## A0A5F4BTM1 (Ig-like domain-containing protein), Canis lupus

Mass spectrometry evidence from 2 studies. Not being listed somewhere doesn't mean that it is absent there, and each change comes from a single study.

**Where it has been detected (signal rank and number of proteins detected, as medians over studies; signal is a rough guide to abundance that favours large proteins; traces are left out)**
cerebrospinal fluid | no. 260 of 1000 (1 study)
mammary tumor | no. 1100 of 2000 (1 study)

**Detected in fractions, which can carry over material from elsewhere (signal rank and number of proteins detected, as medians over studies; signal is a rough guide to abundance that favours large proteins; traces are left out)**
cerebrospinal fluid, depleted of abundant proteins | no. 240 of 1100 (1 study)
cerebrospinal fluid, SEC fraction 4 | no. 280 of 1100 (1 study)
cerebrospinal fluid, extracellular vesicles | no. 360 of 1300 (1 study)